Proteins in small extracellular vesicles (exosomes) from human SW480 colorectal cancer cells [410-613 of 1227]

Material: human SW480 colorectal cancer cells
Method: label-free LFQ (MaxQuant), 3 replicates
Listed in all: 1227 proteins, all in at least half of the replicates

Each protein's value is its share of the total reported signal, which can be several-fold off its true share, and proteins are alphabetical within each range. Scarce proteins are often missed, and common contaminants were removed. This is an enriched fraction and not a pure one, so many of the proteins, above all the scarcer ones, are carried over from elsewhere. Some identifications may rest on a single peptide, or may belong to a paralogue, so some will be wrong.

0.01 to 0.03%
ABHD14B; ABI2; ACTR1A; AHCYL1; AHSA1; AKR1A1; ANO6; ANXA1.
ANXA7; ARPC1A; BLVRA; CACYBP; CAPG; CAPN1; CAPN2; CD276.
CD47; CEACAM1; CEMIP2; CHMP2A; CIB1; CLIC5; CPNE1; CPNE3.
CRKL; CSNK2A1; CTNNA2; CXADR; CYB5B; DAG1; DARS1; DCBLD2.
DDT; DDX3X; DLG3; DNAJA1; DNAJC5; DOCK9; EEF1A2; EEF1B2.
EEF1D; EIF4H; ENO2; ENTPD8; EPB41L5; EPHB2; EPS8; ERBIN.
EXOC2; EXOC4; EXOC7; EXOC8; F11R; FAM234A; FKBP1A; FLOT1.
FLOT2; FMNL2; G6PD; GFPT1; GLO1; GLRX3; GNPDA1; GOLGA7.
GPC1; GPC4; GPRC5C; GRHPR; H2BC21; HNRNPA1; HNRNPK; IARS1.
IST1; ITGB6; KIF5B; LIMA1; LRRC1; LRRC57; LTA4H; LYN.
MAPRE1; MARK2; MDH2; MISP; MPZL1; MYL1; MYO6; NAP1L1.
NAPA; NCSTN; NHERF2; NRAS; NRP1; NUDT5; OCLN; OTUB1.
PA2G4; PAFAH1B2; PAFAH1B3; PAK2; PCBP1; PCBP2; PCMT1; PDLIM4.
PDLIM5; PDLIM7; PFKP; PGLS; PLCB3; PLCD3; PLSCR3; PLXND1.
POTEE; PPIB; PPP2CA; PPP3CA; PRPS2; PSMA1; PSMA2; PSMA5.
PSMA6; PSMC2; PSMD11; PSMD2; PSME2; PTPRA; PTPRF; PTTG1IP.
PYGB; RAB1B; RAB21; RAB22A; RAB2A; RAB35; RAB5B; RAB6D.
RAB8A; RANBP1; RAP1A; RAP2A; RAP2C; RASA3; RHOF; RIPOR1.
RNH1; RPL10; RPL12; RPL13; RPL13A; RPL14; RPL17; RPL21.
RPL27; RPL3; RPL8; RPL9; RPS10-NUDT3; RPS15A; RPS20; RPS25.
RPS6; RUVBL2; S100A13; S100A16; SARS; SCARB1; SERPINB1; SERPINB6.
SLC12A2; SLC12A7; SLC38A1; SLC38A5; SLC44A2; SLC4A7; SLC5A6; SLC7A1.
SND1; SORD; SRI; ST13; STMN1; STXBP1; STXBP2; SYNCRIP.
SYPL1; TALDO1; TARS1; TBCA; TMOD3; TNFRSF10B; TNS3; TPBG.
TRIM23; TSG101; TUBB8; UBE2L3; VAMP2; VPS28; VPS35; VPS4A.
VSNL1; XPO1; YARS1; ZC3HAV1.